== Probable ascorbate-specific transmembrane electron transporter 1 (Os02g0642300), Oryza sativa ==

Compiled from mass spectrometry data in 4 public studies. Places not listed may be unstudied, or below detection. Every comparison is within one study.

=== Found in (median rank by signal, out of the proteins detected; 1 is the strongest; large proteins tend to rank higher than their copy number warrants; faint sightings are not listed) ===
leaf	rank 2100 of 7700 (4 studies, 1800 to 6600)
leaf (Oryza sativa with Magnaporthe oryzae)	rank 1200 of 2300 (1 study)
seed	rank 3500 of 6000 (1 study)

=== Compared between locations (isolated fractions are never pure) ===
seed vs leaf [Oryza sativa]: 2.2× lower (n=3)